Title: XP_001928618.3 (synaptopodin 2-like protein isoform X1) in Sus scrofa

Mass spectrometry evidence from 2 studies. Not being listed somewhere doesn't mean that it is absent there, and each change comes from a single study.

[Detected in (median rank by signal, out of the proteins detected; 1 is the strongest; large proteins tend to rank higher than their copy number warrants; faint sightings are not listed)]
- heart; #250 of 1300 (2 studies, 240 to 260)
- skeletal muscle; #300 of 1800 (2 studies, 290 to 300)
- triceps brachii muscle; #240 of 950 (1 study)
- skeletal muscle (thigh); #320 of 1700 (1 study)
- skeletal muscle (upper arm); #330 of 1600 (1 study)
- biceps femoris muscle; #360 of 910 (1 study)